NCU03892, RSC complex subunit Rsc9 in Neurospora crassa [Q7RZD5]

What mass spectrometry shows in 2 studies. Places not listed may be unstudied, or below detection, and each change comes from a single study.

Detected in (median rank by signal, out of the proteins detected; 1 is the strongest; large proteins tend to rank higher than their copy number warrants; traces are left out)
cultured cells [#1400 of 2800 (1 study)]
conidia [#1900 of 3600 (1 study)]
mycelium [#2000 of 3600 (1 study)]